Title: Oryza sativa Paladin (OSJNBa0010D22.25) [A0A0P0W0M1]

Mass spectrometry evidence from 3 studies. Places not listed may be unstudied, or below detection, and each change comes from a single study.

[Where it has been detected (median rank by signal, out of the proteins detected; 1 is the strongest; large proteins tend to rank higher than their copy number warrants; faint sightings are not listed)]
seed  no. 1900 of 6000 (1 study)
leaf  no. 2400 of 7700 (2 studies, 2000 to 2900)
seedling  no. 2400 of 4200 (1 study)